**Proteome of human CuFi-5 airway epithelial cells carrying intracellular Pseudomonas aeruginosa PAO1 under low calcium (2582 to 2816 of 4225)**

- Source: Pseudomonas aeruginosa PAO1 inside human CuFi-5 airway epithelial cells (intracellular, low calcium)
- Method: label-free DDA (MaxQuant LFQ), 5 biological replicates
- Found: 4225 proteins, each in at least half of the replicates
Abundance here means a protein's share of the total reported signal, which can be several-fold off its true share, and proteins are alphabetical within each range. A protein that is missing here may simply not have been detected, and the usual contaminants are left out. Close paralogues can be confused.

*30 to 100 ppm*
- ABCF2, ATP-binding cassette sub-family F member 2 [Q9UG63] from Homo sapiens
- ACAT2, Acetyl-CoA acetyltransferase, cytosolic [Q9BWD1] from Homo sapiens
- ADAM9, Disintegrin and metalloproteinase domain-containing protein 9 [Q13443] from Homo sapiens
- AHCYL1, S-adenosylhomocysteine hydrolase-like protein 1 [O43865] from Homo sapiens
- AK1, Adenylate kinase isoenzyme 1 [P00568] from Homo sapiens
- ALDH4A1, Delta-1-pyrroline-5-carboxylate dehydrogenase, mitochondrial [P30038] from Homo sapiens
- ALG5, Dolichyl-phosphate beta-glucosyltransferase [Q9Y673] from Homo sapiens
- alr, Alanine racemase, biosynthetic [Q9HUN4] from Pseudomonas aeruginosa
- ANP32A, Acidic leucine-rich nuclear phosphoprotein 32 family member A [P39687] from Homo sapiens
- apt, Adenine phosphoribosyltransferase [Q04633] from Pseudomonas aeruginosa
- argA, Amino-acid acetyltransferase [P22567] from Pseudomonas aeruginosa
- ARPC5L, Actin-related protein 2/3 complex subunit 5-like protein [Q9BPX5] from Homo sapiens
- BAK1, Bcl-2 homologous antagonist/killer [Q16611] from Homo sapiens
- BAZ1A, Bromodomain adjacent to zinc finger domain protein 1A [Q9NRL2] from Homo sapiens
- BDH1, D-beta-hydroxybutyrate dehydrogenase, mitochondrial [Q02338] from Homo sapiens
- BMS1, Ribosome biogenesis protein BMS1 homolog [Q14692] from Homo sapiens
- BOP1, Ribosome biogenesis protein BOP1 [Q14137] from Homo sapiens
- BRI3BP, BRI3-binding protein [Q8WY22] from Homo sapiens
- BZW1, eIF5-mimic protein 2 [Q7L1Q6] from Homo sapiens
- C3, Complement C3 [P01024] from Homo sapiens
- CAPG, Macrophage-capping protein [P40121] from Homo sapiens
- CBX5, Chromobox protein homolog 5 [P45973] from Homo sapiens
- ccmH, Cytochrome c-type biogenesis protein CcmH [Q9I3N0] from Pseudomonas aeruginosa
- CD109, CD109 antigen [Q6YHK3] from Homo sapiens
- CDCP1, CUB domain-containing protein 1 [Q9H5V8] from Homo sapiens
- CDK12, Cyclin-dependent kinase 12 [Q9NYV4] from Homo sapiens
- coaX, Type III pantothenate kinase [Q9HWC1] from Pseudomonas aeruginosa
- COPS3, COP9 signalosome complex subunit 3 [Q9UNS2] from Homo sapiens
- COTL1, Coactosin-like protein [Q14019] from Homo sapiens
- cysH, Adenosine 5'-phosphosulfate reductase [O05927] from Pseudomonas aeruginosa
- cysW, Sulfate transport system permease protein CysW [Q9I6K9] from Pseudomonas aeruginosa
- DARS2, Aspartate--tRNA ligase, mitochondrial [Q6PI48] from Homo sapiens
- DDX46, Probable ATP-dependent RNA helicase DDX46 [A0A0C4DG89] from Homo sapiens
- DDX47, Probable ATP-dependent RNA helicase DDX47 [Q9H0S4] from Homo sapiens
- DNAJA3, DnaJ homolog subfamily A member 3, mitochondrial [Q96EY1] from Homo sapiens
- DST, Dystonin [Q03001] from Homo sapiens
- dxr, 1-deoxy-D-xylulose 5-phosphate reductoisomerase [Q9KGU6] from Pseudomonas aeruginosa
- ECI2, Enoyl-CoA delta isomerase 2 [O75521] from Homo sapiens
- EHD1, EH domain-containing protein 1 [Q9H4M9] from Homo sapiens
- EHD4, EH domain-containing protein 4 [Q9H223] from Homo sapiens
- EIF3E, Eukaryotic translation initiation factor 3 subunit E [P60228] from Homo sapiens
- EMC3, ER membrane protein complex subunit 3 [Q9P0I2] from Homo sapiens
- ESYT2, Extended synaptotagmin-2 [A0FGR8] from Homo sapiens
- EXOSC6, Exosome complex component MTR3 [Q5RKV6] from Homo sapiens
- fabI, Enoyl-[acyl-carrier-protein] reductase [NADH] FabI [Q9ZFE4] from Pseudomonas aeruginosa
- FAHD1, Oxaloacetate tautomerase FAHD1, mitochondrial [Q6P587] from Homo sapiens
- FAM136A, Protein FAM136A [Q96C01] from Homo sapiens
- fdnH, Formate dehydrogenase iron-sulfur subunit [Q9HUZ8] from Pseudomonas aeruginosa
- FIP1L1, Pre-mRNA 3'-end-processing factor FIP1 [Q6UN15] from Homo sapiens
- FKBP4, Peptidyl-prolyl cis-trans isomerase FKBP4 [Q02790] from Homo sapiens
- fliM, Flagellar motor switch protein FliM [Q51465] from Pseudomonas aeruginosa
- FLOT1, Flotillin-1 [O75955] from Homo sapiens
- folC, Dihydrofolate synthase/folylpolyglutamate synthase [Q9HZA8] from Pseudomonas aeruginosa
- GET3, ATPase GET3 [O43681] from Homo sapiens
- GLB1, Beta-galactosidase [P16278] from Homo sapiens
- GLMN, Glomulin [Q92990] from Homo sapiens
- GMPPA, Mannose-1-phosphate guanylyltransferase regulatory subunit alpha [Q96IJ6] from Homo sapiens
- GNB4, Guanine nucleotide-binding protein subunit beta-4 [Q9HAV0] from Homo sapiens
- GRN, Progranulin [P28799] from Homo sapiens
- HARS1, Histidine--tRNA ligase, cytoplasmic [P12081] from Homo sapiens
- HDGF, Hepatoma-derived growth factor [P51858] from Homo sapiens
- HDLBP, Vigilin [Q00341] from Homo sapiens
- HHIP, Hedgehog-interacting protein [Q96QV1] from Homo sapiens
- HIBCH, 3-hydroxyisobutyryl-CoA hydrolase, mitochondrial [Q6NVY1] from Homo sapiens
- hldD, ADP-L-glycero-D-manno-heptose-6-epimerase [Q9HYQ8] from Pseudomonas aeruginosa
- HTRA2, Serine protease HTRA2, mitochondrial [O43464] from Homo sapiens
- icp, Inhibitor of cysteine peptidase [Q9I5G0] from Pseudomonas aeruginosa
- IDH3G, Isocitrate dehydrogenase [NAD] subunit gamma, mitochondrial [P51553] from Homo sapiens
- IGFBP7, Insulin-like growth factor-binding protein 7 [Q16270] from Homo sapiens
- IMP3, U3 small nucleolar ribonucleoprotein protein IMP3 [Q9NV31] from Homo sapiens
- kdpC, Potassium-transporting ATPase KdpC subunit [P57686] from Pseudomonas aeruginosa
- KIF5B, Kinesin-1 heavy chain [P33176] from Homo sapiens
- LASP1, LIM and SH3 domain protein 1 [Q14847] from Homo sapiens
- lpxB, Lipid-A-disaccharide synthase [Q9HXY8] from Pseudomonas aeruginosa
- LSM6, U6 snRNA-associated Sm-like protein LSm6 [P62312] from Homo sapiens
- LUC7L3, Luc7-like protein 3 [O95232] from Homo sapiens
- LYRM7, Complex III assembly factor LYRM7 [Q5U5X0] from Homo sapiens
- MCCC2, Methylcrotonoyl-CoA carboxylase beta chain, mitochondrial [Q9HCC0] from Homo sapiens
- miaB, tRNA-2-methylthio-N(6)-dimethylallyladenosine synthase [Q51470] from Pseudomonas aeruginosa
- MMS19, MMS19 nucleotide excision repair protein homolog [Q96T76] from Homo sapiens
- modA, Tungstate/molybdate/chromate-binding protein ModA [Q9I2N2] from Pseudomonas aeruginosa
- motB, Chemotaxis protein MotB [Q9HUL2] from Pseudomonas aeruginosa
- MPC2, Mitochondrial pyruvate carrier 2 [O95563] from Homo sapiens
- MPHOSPH10, U3 small nucleolar ribonucleoprotein protein MPP10 [O00566] from Homo sapiens
- mpl, UDP-N-acetylmuramate--L-alanyl-gamma-D-glutamyl-meso-2,6-diaminoheptandioate ligase [Q9HX07] from Pseudomonas aeruginosa
- MRPL15, Large ribosomal subunit protein uL15m [Q9P015] from Homo sapiens
- MRPL22, Large ribosomal subunit protein uL22m [Q9NWU5] from Homo sapiens
- MRPL24, Large ribosomal subunit protein uL24m [Q96A35] from Homo sapiens
- MRPL3, Large ribosomal subunit protein uL3m [P09001] from Homo sapiens
- MRPL33, Large ribosomal subunit protein bL33m [O75394] from Homo sapiens
- MRPL38, Large ribosomal subunit protein mL38 [Q96DV4] from Homo sapiens
- MRPL43, Large ribosomal subunit protein mL43 [Q8N983] from Homo sapiens
- MRPL47, Large ribosomal subunit protein uL29m [Q9HD33] from Homo sapiens
- MRPS14, Small ribosomal subunit protein uS14m [O60783] from Homo sapiens
- MRPS15, Small ribosomal subunit protein uS15m [P82914] from Homo sapiens
- MRPS25, Small ribosomal subunit protein mS25 [P82663] from Homo sapiens
- MRPS26, Small ribosomal subunit protein mS26 [Q9BYN8] from Homo sapiens
- MRTO4, mRNA turnover protein 4 homolog [Q9UKD2] from Homo sapiens
- MTREX, Exosome RNA helicase MTR4 [P42285] from Homo sapiens
- NIBAN2, Protein Niban 2 [Q96TA1] from Homo sapiens
- NOL11, Nucleolar protein 11 [Q9H8H0] from Homo sapiens
- NOL6, Nucleolar protein 6 [Q9H6R4] from Homo sapiens
- NOL7, U3 small nucleolar RNA-associated protein NOL7 [Q9UMY1] from Homo sapiens
- NUCB2, Nucleobindin-2 [P80303] from Homo sapiens
- nuoL, NADH-quinone oxidoreductase subunit L [Q9I0J1] from Pseudomonas aeruginosa
- NUP107, Nuclear pore complex protein Nup107 [P57740] from Homo sapiens
- NUP160, Nuclear pore complex protein Nup160 [Q12769] from Homo sapiens
- NUP50, Nuclear pore complex protein Nup50 [Q9UKX7] from Homo sapiens
- NUP62, Nuclear pore glycoprotein p62 [P37198] from Homo sapiens
- NUP98, Nuclear pore complex protein Nup98-Nup96 [P52948] from Homo sapiens
- OAS3, 2'-5'-oligoadenylate synthase 3 [Q9Y6K5] from Homo sapiens
- OTUB1, Ubiquitin thioesterase OTUB1 [Q96FW1] from Homo sapiens
- P3H1, Prolyl 3-hydroxylase 1 [Q32P28] from Homo sapiens
- PA0078, OmpA-like domain-containing protein [Q9I754] from Pseudomonas aeruginosa
- PA0080, Type VI secretion system lipoprotein TssJ [Q9I752] from Pseudomonas aeruginosa
- PA0170, SiaC family regulatory phosphoprotein domain-containing protein [Q9I6W2] from Pseudomonas aeruginosa
- PA0319, DNA-binding protein [Q9I6H2] from Pseudomonas aeruginosa
- PA0604, Probable binding protein component of ABC transporter [Q9I5T4] from Pseudomonas aeruginosa
- PA0926, Uncharacterized protein [Q9I531] from Pseudomonas aeruginosa
- PA0950, Arsenate reductase [Q9I508] from Pseudomonas aeruginosa
- PA1462, Probable plasmid partitioning protein [G3XCW7] from Pseudomonas aeruginosa
- PA1742, Probable amidotransferase [Q9I2Z5] from Pseudomonas aeruginosa
- PA2491, Probable oxidoreductase [Q9I0Z1] from Pseudomonas aeruginosa
- PA2536, Probable phosphatidate cytidylyltransferase [Q9I0U8] from Pseudomonas aeruginosa
- PA2540, Bifunctional alpha/beta hydrolase/class I SAM-dependent methyltransferase [Q9I0U4] from Pseudomonas aeruginosa
- PA2776, FAD dependent oxidoreductase domain-containing protein [Q9I067] from Pseudomonas aeruginosa
- PA2797, STAS domain-containing protein [Q9I046] from Pseudomonas aeruginosa
- PA2831, Peptidase M14 domain-containing protein [Q9I012] from Pseudomonas aeruginosa
- PA3123, RidA family protein [Q9HZA1] from Pseudomonas aeruginosa
- PA3270, N-acetyltransferase domain-containing protein [Q9HYX1] from Pseudomonas aeruginosa
- PA3789, PepSY domain-containing protein [G3XCX0] from Pseudomonas aeruginosa
- PA3827, LPS export ABC transporter permease LptG [Q9HXH5] from Pseudomonas aeruginosa
- PA3848, C4-dicarboxylate ABC transporter substrate-binding protein [Q9HXF8] from Pseudomonas aeruginosa
- PA3849, Nucleoid-associated protein PA3849 [Q9HXF7] from Pseudomonas aeruginosa
- PA3908, Immunity protein 52 domain-containing protein [Q9HXA5] from Pseudomonas aeruginosa
- PA4308, AAA+ ATPase domain-containing protein [Q9HW92] from Pseudomonas aeruginosa
- PA4328, UspA domain-containing protein [Q9HW73] from Pseudomonas aeruginosa
- PA4369, LemA family protein [Q9HW33] from Pseudomonas aeruginosa
- PA4615, ferredoxin--NADP(+) reductase [Q9HVH6] from Pseudomonas aeruginosa
- PA4851, Zinc finger/thioredoxin putative domain-containing protein [Q9HUW2] from Pseudomonas aeruginosa
- PA4918, nicotinamidase [Q9HUP5] from Pseudomonas aeruginosa
- PA4923, Cytokinin riboside 5'-monophosphate phosphoribohydrolase [P48636] from Pseudomonas aeruginosa
- PA4998, Toluene tolerance protein [Q9HUG7] from Pseudomonas aeruginosa
- PA5022, Mechanosensitive channel MscK [Q9HUE7] from Pseudomonas aeruginosa
- PA5052, SPOR domain-containing protein [Q9HUC7] from Pseudomonas aeruginosa
- PA5075, Putative glutamine transport system permease protein GlnP [Q9HUA8] from Pseudomonas aeruginosa
- PA5194, Phosphatidic acid phosphatase type 2/haloperoxidase domain-containing protein [Q9HTZ5] from Pseudomonas aeruginosa
- PA5195, Heat shock protein 15 [Q9HTZ4] from Pseudomonas aeruginosa
- PA5210, Probable secretion pathway ATPase [Q9HTY0] from Pseudomonas aeruginosa
- PA5221, Probable FAD-dependent monooxygenase [Q9HTW9] from Pseudomonas aeruginosa
- PA5285, Transcriptional regulator SutA RNAP-binding domain-containing protein [Q9HTR9] from Pseudomonas aeruginosa
- PAFAH1B3, Platelet-activating factor acetylhydrolase IB subunit alpha1 [Q15102] from Homo sapiens
- PARN, Poly(A)-specific ribonuclease PARN [O95453] from Homo sapiens
- pcaR, Transcriptional regulator PcaR [Q9I6X7] from Pseudomonas aeruginosa
- PDIA5, Protein disulfide-isomerase A5 [Q14554] from Homo sapiens
- PHF5A, PHD finger-like domain-containing protein 5A [Q7RTV0] from Homo sapiens
- PICALM, Phosphatidylinositol-binding clathrin assembly protein [Q13492] from Homo sapiens
- PIGK, GPI-anchor transamidase [Q92643] from Homo sapiens
- pilR, Response regulator protein PilR [Q00934] from Pseudomonas aeruginosa
- PLEK2, Pleckstrin-2 [Q9NYT0] from Homo sapiens
- PLRG1, Pleiotropic regulator 1 [O43660] from Homo sapiens
- PNP, Purine nucleoside phosphorylase [P00491] from Homo sapiens
- POLDIP2, Polymerase delta-interacting protein 2 [Q9Y2S7] from Homo sapiens
- potD, Putrescine/cadaverine-binding protein [Q9HY16] from Pseudomonas aeruginosa
- PRMT5, Protein arginine N-methyltransferase 5 [O14744] from Homo sapiens
- PROCR, Endothelial protein C receptor [Q9UNN8] from Homo sapiens
- PRPF40A, Pre-mRNA-processing factor 40 homolog A [O75400] from Homo sapiens
- PRSS23, Serine protease 23 [O95084] from Homo sapiens
- PSIP1, PC4 and SFRS1-interacting protein [O75475] from Homo sapiens
- PSME3, Proteasome activator complex subunit 3 [P61289] from Homo sapiens
- PTCD3, Small ribosomal subunit protein mS39 [Q96EY7] from Homo sapiens
- PWP2, Periodic tryptophan protein 2 homolog [Q15269] from Homo sapiens
- RAB43, Ras-related protein Rab-43 [Q86YS6] from Homo sapiens
- RACGAP1, Rac GTPase-activating protein 1 [Q9H0H5] from Homo sapiens
- RAD23B, UV excision repair protein RAD23 homolog B [P54727] from Homo sapiens
- radA, DNA repair protein RadA [P96963] from Pseudomonas aeruginosa
- RANGAP1, Ran GTPase-activating protein 1 [P46060] from Homo sapiens
- RAP2B, Ras-related protein Rap-2b [P61225] from Homo sapiens
- RBM17, Splicing factor 45 [Q96I25] from Homo sapiens
- RBM34, RNA-binding protein 34 [P42696] from Homo sapiens
- recR, Recombination protein RecR [Q9I3H9] from Pseudomonas aeruginosa
- RFC3, Replication factor C subunit 3 [P40938] from Homo sapiens
- RFC5, Replication factor C subunit 5 [P40937] from Homo sapiens
- ribF, Riboflavin biosynthesis protein [Q9HVM3] from Pseudomonas aeruginosa
- RPA1, Replication protein A 70 kDa DNA-binding subunit [P27694] from Homo sapiens
- RPS27L, Ribosomal protein eS27-like [Q71UM5] from Homo sapiens
- SAR1B, Small COPII coat GTPase SAR1B [Q9Y6B6] from Homo sapiens
- SCFD1, Sec1 family domain-containing protein 1 [Q8WVM8] from Homo sapiens
- SCO2, Protein SCO2 homolog, mitochondrial [O43819] from Homo sapiens
- SDF2, Stromal cell-derived factor 2 [Q99470] from Homo sapiens
- SELENOF, Selenoprotein F [O60613] from Homo sapiens
- SF3A2, Splicing factor 3A subunit 2 [Q15428] from Homo sapiens
- SKIC8, Superkiller complex protein 8 [Q9GZS3] from Homo sapiens
- SLC25A22, Mitochondrial glutamate carrier 1 [Q9H936] from Homo sapiens
- SLC35A4, SLC35A4 upstream open reading frame protein [L0R6Q1] from Homo sapiens
- sltB1, Soluble lytic transglycosylase B [Q9HX24] from Pseudomonas aeruginosa
- SMU1, WD40 repeat-containing protein SMU1 [Q2TAY7] from Homo sapiens
- SNRPC, U1 small nuclear ribonucleoprotein C [P09234] from Homo sapiens
- SNW1, SNW domain-containing protein 1 [Q13573] from Homo sapiens
- SON, Protein SON [P18583] from Homo sapiens
- SPINT2, Kunitz-type protease inhibitor 2 [O43291] from Homo sapiens
- spoT, guanosine-3',5'-bis(diphosphate) 3'-diphosphatase [Q9HTM0] from Pseudomonas aeruginosa
- SPTBN1, Spectrin beta chain, non-erythrocytic 1 [Q01082] from Homo sapiens
- SQLE, Squalene monooxygenase [Q14534] from Homo sapiens
- STMN1, Stathmin [P16949] from Homo sapiens
- STX12, Syntaxin-12 [Q86Y82] from Homo sapiens
- STX4, Syntaxin-4 [Q12846] from Homo sapiens
- STX7, Syntaxin-7 [O15400] from Homo sapiens
- SUMF2, Inactive C-alpha-formylglycine-generating enzyme 2 [Q8NBJ7] from Homo sapiens
- SYMPK, Symplekin [Q92797] from Homo sapiens
- SYNJ2BP, Synaptojanin-2-binding protein [P57105] from Homo sapiens
- tagJ, Type VI secretion system accessory component TagJ [Q9I746] from Pseudomonas aeruginosa
- TARS1, Threonine--tRNA ligase 1, cytoplasmic [P26639] from Homo sapiens
- TM9SF1, Transmembrane 9 superfamily member 1 [O15321] from Homo sapiens
- TMBIM1, Protein lifeguard 3 [Q969X1] from Homo sapiens
- TMEM106B, Transmembrane protein 106B [Q9NUM4] from Homo sapiens
- TMEM214, Transmembrane protein 214 [Q6NUQ4] from Homo sapiens
- TMEM97, Sigma intracellular receptor 2 [Q5BJF2] from Homo sapiens
- TNS4, Tensin-4 [Q8IZW8] from Homo sapiens
- tonB, Protein TonB [Q51368] from Pseudomonas aeruginosa
- TPBG, Trophoblast glycoprotein [Q13641] from Homo sapiens
- TUSC3, Dolichyl-diphosphooligosaccharide--protein glycosyltransferase subunit TUSC3 [Q13454] from Homo sapiens
- U2SURP, U2 snRNP-associated SURP motif-containing protein [O15042] from Homo sapiens
- UCHL5, Ubiquitin carboxyl-terminal hydrolase isozyme L5 [Q9Y5K5] from Homo sapiens
- USP14, Ubiquitin carboxyl-terminal hydrolase 14 [P54578] from Homo sapiens
- UTP15, U3 small nucleolar RNA-associated protein 15 homolog [Q8TED0] from Homo sapiens
- VPS35, Vacuolar protein sorting-associated protein 35 [Q96QK1] from Homo sapiens
- waaG, UDP-glucose:(Heptosyl) LPS alpha 1,3-glucosyltransferase WaaG [Q9HUF6] from Pseudomonas aeruginosa
- wapR, Alpha-1,3-rhamnosyltransferase WapR [Q9HUG5] from Pseudomonas aeruginosa
- xcpT, Type II secretion system core protein G [Q00514] from Pseudomonas aeruginosa
- YARS2, Tyrosine--tRNA ligase, mitochondrial [Q9Y2Z4] from Homo sapiens
- YIF1A, Protein YIF1A [O95070] from Homo sapiens
- ZC3HAV1, Zinc finger CCCH-type antiviral protein 1 [Q7Z2W4] from Homo sapiens
- ZFR, Zinc finger RNA-binding protein [Q96KR1] from Homo sapiens
- ZNF207, BUB3-interacting and GLEBS motif-containing protein ZNF207 [O43670] from Homo sapiens